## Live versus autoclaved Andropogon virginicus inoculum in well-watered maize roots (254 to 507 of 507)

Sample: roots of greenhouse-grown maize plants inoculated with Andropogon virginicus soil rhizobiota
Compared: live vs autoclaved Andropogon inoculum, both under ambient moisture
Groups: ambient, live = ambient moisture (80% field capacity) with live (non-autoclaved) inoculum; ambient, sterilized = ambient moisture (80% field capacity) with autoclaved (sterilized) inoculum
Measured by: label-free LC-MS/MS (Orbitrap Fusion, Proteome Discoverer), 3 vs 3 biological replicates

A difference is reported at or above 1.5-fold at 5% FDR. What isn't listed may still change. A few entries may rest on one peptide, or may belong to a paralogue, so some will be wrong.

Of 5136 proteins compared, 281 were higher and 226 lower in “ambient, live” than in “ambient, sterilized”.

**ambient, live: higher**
LOC100382444 Glycosyltransferase  3.6-fold, 3/3 agree
PRX74_7 Peroxidase  3.6-fold, 3/3 agree
A0A317Y7X7 submitted name: Pathogenesis-related protein PRMS  3.6-fold, 3/3 agree
ZEAMMB73_Zm00001d048857 submitted name: SEC12-like protein 2  3.5-fold, 3/3 agree
ZEAMMB73_Zm00001d037490 Uncharacterized protein  3.4-fold, 3/3 agree
LOC100216722 Cysteine synthase  3.4-fold, 3/3 agree
LOC107548102 Peroxidase  3.4-fold, 3/3 agree
LOC100280981 submitted name: Pathogenesis-related protein 10  3.4-fold, 3/3 agree
AsnS4 Asparagine synthetase [glutamine-hydrolyzing]  3.3-fold, 3/3 agree
B4FN79 Alpha-1,3-mannosyl-glycoprotein 2-beta-N-acetylglucosaminyltransferase  3.3-fold, 3/3 agree
LOC100283469 submitted name: 3-hydroxyisobutyryl-CoA hydrolase 1  3.3-fold, 3/3 agree
ZEAMMB73_Zm00001d023216 submitted name: HXXXD-type acyl-transferase family protein  3.3-fold, 2/2 agree
SRG1_4 submitted name: Protein SRG1  3.2-fold, 3/3 agree
AMY1.1_2 Alpha-amylase  3.2-fold, 3/3 agree
B6T6N9 submitted name: CREG1 protein  3.2-fold, 3/3 agree
A0A3L6F444 submitted name: Transcription factor RF2b  3.2-fold, 3/3 agree
PER1_2 Peroxidase  3.2-fold, 3/3 agree
MGD Monogalactosyldiacylglycerol synthase  3.2-fold, 3/3 agree
ZEAMMB73_Zm00001d019497 submitted name: Heteroglycan glucosidase 1  3.1-fold, 3/3 agree
ZEAMMB73_Zm00001d002046 submitted name: Alpha-N-acetylglucosaminidase  3.1-fold, 2/2 agree
LOC100275408 NAD(P)H dehydrogenase (quinone)  3.1-fold, 3/3 agree
LOC103630517 submitted name: Putative leucine-rich repeat receptor-like protein kinase family protein  3.1-fold, 3/3 agree
PYL8_1 submitted name: Abscisic acid receptor PYL8  3-fold, 2/2 agree
ZEAMMB73_Zm00001d041773 submitted name: Leucine-rich repeat protein kinase family protein  3-fold, 3/3 agree
B6SRD4 submitted name: Oxygen-evolving enhancer protein 3-1  3-fold, 3/3 agree
LOC100279567 NAD(P)H dehydrogenase (quinone)  3-fold, 3/3 agree
A0A3L6D7G1 submitted name: Glutathione S-transferase  3-fold, 3/3 agree
CYP76C1 submitted name: Cytochrome P450 76C1  3-fold, 3/3 agree
CHIT2_1 submitted name: Chitinase 2  3-fold, 3/3 agree
LOC100279996 submitted name: Beta-D-xylosidase 4  3-fold, 3/3 agree
LOC100282384 NADH dehydrogenase [ubiquinone] flavoprotein 1, mitochondrial  2.9-fold, 3/3 agree
LOC100282808 submitted name: PITH domain-containing protein  2.9-fold, 3/3 agree
LOC100274496 submitted name: ATP binding protein  2.9-fold, 3/3 agree
LOC100282431 Peroxidase  2.9-fold, 3/3 agree
ZEAMMB73_Zm00001d017174 Uncharacterized protein  2.8-fold, 3/3 agree
ZEAMMB73_Zm00001d009566 submitted name: Fasciclin-like arabinogalactan protein 6  2.8-fold, 3/3 agree
ZEAMMB73_Zm00001d011680 submitted name: RNA polymerase II transcriptional coactivator KELP  2.8-fold, 3/3 agree
LOC100272533 submitted name: FAD/NAD(P)-binding oxidoreductase family protein  2.8-fold, 3/3 agree
LOC100276763 submitted name: CD2-binding protein-related  2.8-fold, 3/3 agree
LOC100192769 submitted name: Pre-mRNA-splicing factor cwc15  2.8-fold, 3/3 agree
UCC1_8 submitted name: Uclacyanin 1  2.8-fold, 3/3 agree
LOC100283010 Coatomer subunit delta  2.7-fold, 3/3 agree
ZEAMMB73_Zm00001d027652 submitted name: Aquaporin TIP1-1  2.7-fold, 3/3 agree
ZEAMMB73_Zm00001d028474 Beta-galactosidase  2.7-fold, 3/3 agree
ZEAMMB73_Zm00001d021647 submitted name: ABC transporter G family member 34  2.7-fold, 3/3 agree
AATP1_1 submitted name: AAA-ATPase ASD, mitochondrial  2.7-fold, 3/3 agree
B6T4E0 submitted name: 50S ribosomal protein L12-2  2.6-fold, 3/3 agree
ZEAMMB73_Zm00001d047253 Sucrose synthase  2.6-fold, 3/3 agree
ZEAMMB73_Zm00001d028260 Glutamine synthetase  2.6-fold, 3/3 agree
ZEAMMB73_Zm00001d007945 Urea amidohydrolase  2.5-fold, 3/3 agree
Zm00014a_011293 Glucan endo-1,3-beta-D-glucosidase  2.5-fold, 3/3 agree
ZEAMMB73_Zm00001d016452 DUF7906 domain-containing protein  2.5-fold, 3/3 agree
DIR2 Dirigent protein  2.5-fold, 3/3 agree
LOC100274532 submitted name: Lecithin-cholesterol acyltransferase-like 1  2.5-fold, 3/3 agree
ZEAMMB73_Zm00001d046554 submitted name: Copine-1  2.5-fold, 3/3 agree
LOC103631970 submitted name: Putative carboxylesterase 15  2.5-fold, 3/3 agree
ZEAMMB73_Zm00001d037354 submitted name: Alpha/beta-Hydrolases superfamily protein  2.4-fold, 3/3 agree
B6TEH8 Glycosyltransferase  2.4-fold, 3/3 agree
Zm00014a_008388 submitted name: Putative aldo-keto reductase 2  2.4-fold, 3/3 agree
A0A3L6F3I1 submitted name: Succinate-semialdehyde dehydrogenase (Acetylating)  2.4-fold, 3/3 agree
Px11 Peroxidase  2.4-fold, 3/3 agree
LOC100281742 Arginyl-tRNA synthetase  2.4-fold, 3/3 agree
B6T8H5 Uncharacterized protein  2.4-fold, 3/3 agree
LOC100382315 Receptor-like serine/threonine-protein kinase  2.4-fold, 3/3 agree
ZEAMMB73_Zm00001d052387 Uncharacterized protein  2.4-fold, 3/3 agree
GIF2 submitted name: GIF2  2.4-fold, 3/3 agree
C0HE53 Cytokinin riboside 5'-monophosphate phosphoribohydrolase  2.3-fold, 3/3 agree
ZEAMMB73_Zm00001d041772 Glutathione transferase  2.3-fold, 3/3 agree
LYSA_2 submitted name: Putative diaminopimelate decarboxylase, chloroplastic  2.3-fold, 3/3 agree
LOC100191592 Chitinase  2.3-fold, 3/3 agree
LOC100280362 submitted name: Alpha/beta-Hydrolases superfamily protein  2.3-fold, 3/3 agree
Zm00014a_006657 submitted name: SEC12-like protein 1  2.3-fold, 3/3 agree
PDS1_5 15-cis-phytoene desaturase, chloroplastic/chromoplastic  2.3-fold, 3/3 agree
LOC103654203 submitted name: Putative subtilase family protein  2.2-fold, 3/3 agree
HSP70_6 submitted name: Heat shock cognate protein  2.2-fold, 3/3 agree
Zm00014a_005186 Seed specific protein Bn15D1B  2.2-fold, 3/3 agree
PAL_0 Phenylalanine ammonia-lyase  2.2-fold, 3/3 agree
FKBP42 Peptidylprolyl isomerase  2.2-fold, 3/3 agree
Zm00014a_041161 Lipoxygenase  2.2-fold, 3/3 agree
ZEAMMB73_Zm00001d052989 submitted name: Cysteine-rich receptor-like protein kinase 6  2.2-fold, 3/3 agree
LOC100191824 submitted name: Cupredoxin superfamily protein  2.2-fold, 3/3 agree
ZEAMMB73_Zm00001d017832 Trafficking protein particle complex subunit 11  2.2-fold, 3/3 agree
ZEAMMB73_Zm00001d046706 submitted name: Dihydroflavonol-4-reductase  2.2-fold, 3/3 agree
LOC100191413 O-fucosyltransferase family protein  2.2-fold, 3/3 agree
JI60_1 rRNA N-glycosidase  2.2-fold, 3/3 agree
ZEAMMB73_Zm00001d039173 submitted name: Hypersensitive induced reaction3  2.2-fold, 3/3 agree
B4FJT1 CID domain-containing protein  2.1-fold, 3/3 agree
A0A3L6E147 submitted name: Uncharacterized protein  2.1-fold, 3/3 agree
At5g10770_0 submitted name: Aspartyl protease family protein  2.1-fold, 3/3 agree
Zm00014a_031754 MtN19-like protein  2.1-fold, 3/3 agree
At1g19525 submitted name: Pentatricopeptide repeat-containing protein  2.1-fold, 3/3 agree
ZEAMMB73_Zm00001d025044 submitted name: Vacuolar protein sorting-associated protein 54 chloroplastic  2.1-fold, 3/3 agree
LOX4 Lipoxygenase  2.1-fold, 3/3 agree
ZEAMMB73_Zm00001d018415 Proliferating cell nuclear antigen  2.1-fold, 3/3 agree
B6TVP5 submitted name: VAMP-like protein YKT62  2.1-fold, 3/3 agree
A0A3L6FHF3 submitted name: Protein MITOFERRINLIKE 1, chloroplastic  2.1-fold, 3/3 agree
LOC103654463 submitted name: UDP-glycosyltransferase 89B1  2.1-fold, 3/3 agree
Zm00014a_013734 submitted name: Putative cysteine protease RD21B  2-fold, 3/3 agree
LOC100502497 Ras-related protein RABE1c  2-fold, 3/3 agree
ZEAMMB73_Zm00001d043650 submitted name: Tryptophan aminotransferase-related protein 4  2-fold, 3/3 agree
A0A3L6EHD2 submitted name: Protein CYPRO4  2-fold, 3/3 agree
At3g50280_4 submitted name: Putative acetyltransferase  2-fold, 3/3 agree
ZEAMMB73_Zm00001d010395 submitted name: Saposin B domain-containing protein  2-fold, 3/3 agree
B4FB06 aminodeoxychorismate lyase  2-fold, 3/3 agree
LOC100286077 Purple acid phosphatase  2-fold, 3/3 agree
LOC103626306 submitted name: Serine carboxypeptidase-like 19  2-fold, 3/3 agree
A0A3L6DRK1 Methionine S-methyltransferase  2-fold, 3/3 agree
ZEAMMB73_Zm00001d048463 submitted name: Hemolysin  1.9-fold, 3/3 agree
LOC100277743 submitted name: Triacylglycerol lipase-like 1  1.9-fold, 3/3 agree
ZEAMMB73_Zm00001d007059 submitted name: COX VIIa-like protein  1.9-fold, 3/3 agree
Zm00014a_044410 Sialidase domain-containing protein  1.9-fold, 3/3 agree
LOC100382164 submitted name: VH1-interacting kinase  1.9-fold, 3/3 agree
P30755 Histone H2B.1  1.9-fold, 3/3 agree
At5g26710_0 Glutamyl-tRNA synthetase  1.9-fold, 3/3 agree
UCR11 submitted name: Ubiquinol-cytochrome c reductase complex protein  1.9-fold, 3/3 agree
ZEAMMB73_Zm00001d044979 submitted name: Putative DUF1296 domain containing family protein  1.9-fold, 3/3 agree
SGT1 Protein SGT1 homolog  1.9-fold, 3/3 agree
B6TY47 submitted name: UDP-glucuronic acid decarboxylase 1  1.9-fold, 3/3 agree
ORP3C_2 submitted name: Oxysterol-binding protein-related protein 3C  1.8-fold, 3/3 agree
ZEAMMB73_Zm00001d039458 submitted name: Transducin family protein / WD-40 repeat family protein  1.8-fold, 3/3 agree
LOC100285915 submitted name: Fb14  1.8-fold, 3/3 agree
B6SYW9 submitted name: 60S ribosomal protein L21  1.8-fold, 3/3 agree
ZEAMMB73_Zm00001d049858 Mitochondrial import inner membrane translocase subunit  1.8-fold, 3/3 agree
LOC100281589 Protein NRT1/ PTR FAMILY 5.10  1.8-fold, 3/3 agree
ZEAMMB73_Zm00001d002853 submitted name: Putative beta-D-xylosidase 6  1.8-fold, 3/3 agree
B6TWH2 Inorganic diphosphatase  1.8-fold, 3/3 agree
A0A3L6FMA3 submitted name: IST1-like protein  1.8-fold, 3/3 agree
A0A3L6DTP2 NAD(P)H dehydrogenase (quinone)  1.8-fold, 3/3 agree
LOC100191841 Isocitrate dehydrogenase  1.8-fold, 3/3 agree
ZEAMMB73_Zm00001d016463 submitted name: 7-dehydrocholesterol reductase  1.8-fold, 3/3 agree
Zm00014a_023645 Glucosidase 2 subunit beta  1.8-fold, 3/3 agree
pox3 Peroxidase  1.8-fold, 3/3 agree
HIR1 submitted name: Hypersensitive-induced response protein  1.8-fold, 3/3 agree
B6U3T7 submitted name: Aquaporin TIP2.1  1.7-fold, 3/3 agree
LOC100193896 Epimerase domain-containing protein  1.7-fold, 3/3 agree
ZEAMMB73_Zm00001d044266 submitted name: ATP-dependent zinc metalloprotease FTSH 4 mitochondrial  1.7-fold, 3/3 agree
B6SHU4 Histone H2B  1.7-fold, 3/3 agree
B6SPL8 submitted name: Ubiquinol-cytochrome c reductase complex 8.0 kDa protein  1.7-fold, 3/3 agree
ZEAMMB73_Zm00001d003495 Uncharacterized protein  1.7-fold, 3/3 agree
PER12_0 Peroxidase  1.7-fold, 3/3 agree
ZEAMMB73_Zm00001d051872 submitted name: Aquaporin PIP1-5  1.7-fold, 3/3 agree
B6SI54 V-type proton ATPase subunit G  1.7-fold, 3/3 agree
ALDH2B4 submitted name: Aldehyde dehydrogenase family 2 member B4, mitochondrial  1.7-fold, 3/3 agree
B6SZI2 submitted name: Sphingosine-1-phosphate lyase  1.7-fold, 3/3 agree
B6TET7 submitted name: Abscisic stress ripening protein 1  1.7-fold, 3/3 agree
Zm00014a_009199 Purple acid phosphatase  1.7-fold, 3/3 agree
LOC100283928 submitted name: RNA-binding (RRM/RBD/RNP motifs) family protein  1.7-fold, 3/3 agree
A0A3L6FP62 submitted name: Vesicle-associated membrane protein 725  1.7-fold, 3/3 agree
OPR4 submitted name: 12-oxo-phytodienoic acid reductase  1.6-fold, 3/3 agree
PA200 submitted name: Proteasome activator subunit 4  1.6-fold, 3/3 agree
ZEAMMB73_Zm00001d008993 submitted name: DUF4378 domain protein  1.6-fold, 3/3 agree
LOC103642659 submitted name: FK506-binding protein 2-1  1.6-fold, 3/3 agree
LOC100193733 Peroxidase  1.6-fold, 3/3 agree
A0A3L6E645 submitted name: Thioredoxin H4-1  1.6-fold, 3/3 agree
NSP5 submitted name: Nitrile-specifier protein 5  1.6-fold, 3/3 agree
ephA_2 submitted name: Epoxide hydrolase A  1.6-fold, 3/3 agree
ZEAMMB73_Zm00001d031120 submitted name: Cationic amino acid transporter 4 vacuolar  1.6-fold, 3/3 agree
ZEAMMB73_Zm00001d052457 Calcium-transporting ATPase  1.6-fold, 3/3 agree
LOC100273288 Calreticulin  1.6-fold, 3/3 agree
ZEAMMB73_Zm00001d046226 submitted name: Multidrug resistance protein associated1  1.6-fold, 3/3 agree
LOC100284027 submitted name: Carnitine racemase/ catalytic  1.6-fold, 3/3 agree
COPT5.1_1 Copper transporter  1.6-fold, 3/3 agree
LOC100279928 Dolichyl-diphosphooligosaccharide--protein glycosyltransferase subunit 2  1.6-fold, 3/3 agree
ZEAMMB73_Zm00001d046915 submitted name: Putative AMP-dependent synthetase and ligase superfamily protein  1.6-fold, 3/3 agree
LOC100191469 Acyl-coenzyme A oxidase  1.6-fold, 3/3 agree
LOC541991 submitted name: Glutathione transferase6  1.5-fold, 3/3 agree
LOC100192006 submitted name: RNA-binding (RRM/RBD/RNP motifs) family protein  1.5-fold, 3/3 agree
ZEAMMB73_Zm00001d014294 Acetyl-CoA carboxylase  1.5-fold, 3/3 agree
ZEAMMB73_Zm00001d020636 submitted name: Cysteine proteinase 2  1.5-fold, 3/3 agree
LOC100282717 40S ribosomal protein S3a  1.5-fold, 3/3 agree
ZEAMMB73_Zm00001d013225 submitted name: TIP41-like family protein  1.5-fold, 3/3 agree
PMA1_0 Plasma membrane ATPase  1.5-fold, 3/3 agree

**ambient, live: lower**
Zm00014a_010614 submitted name: Serine/arginine-rich splicing factor SR45a  2.3-fold, 3/3 agree
Cht11_0 Chitinase  2.3-fold, 3/3 agree
A0A3L6FXS3 submitted name: Spermidine synthase 1  2.3-fold, 3/3 agree
At3g02090_1 submitted name: Putative mitochondrial-processing peptidase subunit beta, mitochondrial  2.3-fold, 3/3 agree
LOC103638108 GDP-mannose 4,6-dehydratase  2.3-fold, 3/3 agree
ZEAMMB73_Zm00001d009359 submitted name: Ubiquitin fusion degradation UFD1 family protein  2.3-fold, 3/3 agree
ZEAMMB73_Zm00001d036161 Coatomer subunit beta'  2.3-fold, 3/3 agree
B6U6A9 submitted name: Caleosin  2.3-fold, 3/3 agree
A0A3L6DS57 submitted name: DNA-directed RNA polymerases II and IV subunit 5A  2.2-fold, 3/3 agree
algC_1 submitted name: Phosphomannomutase/phosphoglucomutase  2.2-fold, 3/3 agree
CYP93A1_2 submitted name: 3,9-dihydroxypterocarpan 6A-monooxygenase  2.2-fold, 3/3 agree
LOC100193263 40S ribosomal protein S26  2.2-fold, 3/3 agree
At2g31810_2 Acetohydroxy-acid synthase small subunit  2.2-fold, 3/3 agree
LOC100285227 submitted name: IBR5  2.1-fold, 3/3 agree
B6TC04 Uncharacterized protein  2.1-fold, 3/3 agree
C0PAT3 Macro domain-containing protein  2.1-fold, 3/3 agree
C0P2J3 Uveal autoantigen with coiled-coil domains and ankyrin repeats  2.1-fold, 3/3 agree
B6TA72 Prohibitin  2.1-fold, 2/2 agree
LOC100274322 Glycosyltransferase  2.1-fold, 3/3 agree
LOC100193335 submitted name: Ras-related protein RABA2a  2-fold, 3/3 agree
GSTU6_23 submitted name: Putative glutathione S-transferase GSTU6  2-fold, 3/3 agree
ZEAMMB73_Zm00001d022510 Amylomaltase  2-fold, 3/3 agree
LOC542304 submitted name: Abscisic acid stress ripening1  2-fold, 3/3 agree
LOC100284394 Glutamate decarboxylase  2-fold, 3/3 agree
B4FW42 Uncharacterized protein  2-fold, 3/3 agree
LOC100383746 submitted name: Putative MAP kinase family protein  2-fold, 3/3 agree
A0A3L6EAL0 submitted name: Polygalacturonase inhibitor 1  2-fold, 3/3 agree
B6T0A4 4-hydroxy-4-methyl-2-oxoglutarate aldolase  2-fold, 3/3 agree
LOC100274292 submitted name: Hydroxyproline-rich glycoprotein family protein  1.9-fold, 3/3 agree
A0A3L6EGR8 submitted name: Putative polygalacturonase  1.9-fold, 3/3 agree
B6T599 submitted name: Protein usf  1.9-fold, 3/3 agree
A0A1X7YDI6 Tyrosinase_Cu-bd domain-containing protein  1.9-fold, 3/3 agree
LOC103627906 submitted name: 26S proteasome non-ATPase regulatory subunit 12 homolog B  1.9-fold, 3/3 agree
ZEAMMB73_Zm00001d003430 Tyrosine--tRNA ligase  1.9-fold, 3/3 agree
ZEAMMB73_Zm00001d014337 Transcription initiation factor IIF subunit alpha  1.9-fold, 3/3 agree
Zm00014a_007539 Maternal effect embryo arrest 59  1.9-fold, 3/3 agree
Zm00014a_042506 5'-phosphoribosylglycinamide transformylase  1.8-fold, 3/3 agree
B6SUR4 submitted name: Thioredoxin H-type 5  1.8-fold, 3/3 agree
HCT2_1 submitted name: Hydroxycinnamoyltransferase 2  1.8-fold, 3/3 agree
LOC542631 submitted name: Glutathione S-transferase GSTU6  1.8-fold, 3/3 agree
ria1 submitted name: Ribosome assembly protein 1  1.8-fold, 3/3 agree
Os04g0533500 submitted name: Putative ascorbate-specific transmembrane electron transporter 2  1.8-fold, 3/3 agree
B6TJ84 submitted name: Translation initiation factor eIF-2B gamma subunit  1.8-fold, 3/3 agree
ZEAMMB73_Zm00001d004986 submitted name: RNA-binding (RRM/RBD/RNP motifs) family protein  1.8-fold, 3/3 agree
LOC100273263 PKS_ER domain-containing protein  1.8-fold, 3/3 agree
OPR7 submitted name: 12-oxo-phytodienoic acid reductase  1.8-fold, 3/3 agree
LOC100281396 submitted name: Putative DUF1421 domain family protein  1.8-fold, 3/3 agree
B6TDT8 submitted name: Glycine-rich RNA-binding protein 2  1.7-fold, 3/3 agree
CXE15_0 submitted name: Putative carboxylesterase 15  1.7-fold, 3/3 agree
LOC100284598 Malic enzyme  1.7-fold, 3/3 agree
PURKE_1 AIR carboxylase  1.7-fold, 3/3 agree
LOC103632922 submitted name: Aspartyl protease AED1  1.7-fold, 3/3 agree
ZEAMMB73_Zm00001d018628 Dirigent protein  1.7-fold, 3/3 agree
Zm00014a_043075 Uncharacterized protein  1.7-fold, 3/3 agree
LOC100283229 submitted name: Copper ion binding protein  1.7-fold, 3/3 agree
LOC100856910 submitted name: Thioredoxin  1.7-fold, 3/3 agree
B6STP1 submitted name: Stress responsive protein  1.7-fold, 3/3 agree
Zm00014a_014341 PWWP domain-containing protein  1.7-fold, 3/3 agree
ZEAMMB73_Zm00001d047271 Small nuclear ribonucleoprotein G  1.7-fold, 3/3 agree
ZEAMMB73_Zm00001d022277 submitted name: TolB protein-related  1.6-fold, 3/3 agree
Os03g0134300 ATP phosphoribosyltransferase  1.6-fold, 3/3 agree
SPDSYN1_1 submitted name: Spermidine synthase 1  1.6-fold, 3/3 agree
A0A3L6F9V8 Signal recognition particle receptor subunit beta  1.6-fold, 3/3 agree
LOC100279323 submitted name: Protein FREE1  1.6-fold, 3/3 agree
BXL7_2 submitted name: Putative beta-D-xylosidase 7  1.6-fold, 3/3 agree
LOC100191683 BI1-like protein  1.6-fold, 3/3 agree
LOC100384866 Isoleucyl-tRNA synthetase  1.6-fold, 3/3 agree
ZEAMMB73_Zm00001d011242 submitted name: Porin1  1.6-fold, 3/3 agree
LOC100285257 submitted name: 60S ribosomal protein L27a-2  1.6-fold, 3/3 agree
LOC100273477 submitted name: Annexin D4  1.6-fold, 3/3 agree
LOC100282205 N-acyl-L-amino-acid amidohydrolase  1.6-fold, 3/3 agree
LOC100192903 U2 snRNP auxiliary factor large subunit  1.6-fold, 3/3 agree
ZEAMMB73_Zm00001d033746 Phosphoglucomutase (alpha-D-glucose-1,6-bisphosphate-dependent)  1.6-fold, 3/3 agree
GDPDL4_0 Glycerophosphodiester phosphodiesterase  1.6-fold, 3/3 agree
cl2-1 submitted name: Legumin-like protein  1.5-fold, 3/3 agree
LOC100282734 Ribosome-recycling factor, chloroplastic  1.5-fold, 3/3 agree
purB_1 Adenylosuccinate lyase  1.5-fold, 3/3 agree
LOC100194123 submitted name: Transmembrane emp24 domain-containing protein p24beta2  1.5-fold, 3/3 agree
LOC100191549 Glutamate decarboxylase  1.5-fold, 3/3 agree
ABP4 Auxin-binding protein 4  1.5-fold, 3/3 agree
LOC100282376 Glucose-6-phosphate 1-epimerase  1.5-fold, 3/3 agree
ZEAMMB73_Zm00001d011213 Protein ROOT HAIR DEFECTIVE 3 homolog  1.5-fold, 3/3 agree